== A0A0K8R6Q5 (Putative muscle lim protein isoform a isoform) in Ixodes ricinus ==

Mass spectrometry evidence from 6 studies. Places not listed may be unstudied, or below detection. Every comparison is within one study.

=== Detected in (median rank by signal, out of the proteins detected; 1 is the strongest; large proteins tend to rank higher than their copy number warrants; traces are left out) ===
  midgut  #44 of 620 (4 studies, 29 to 61)
  eggs  #84 of 210 (1 study)
  hemocytes  #140 of 220 (1 study)

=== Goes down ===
  fully fed vs unfed, in midgut of Ixodes ricinus nymphs: 2.1-fold (n=3)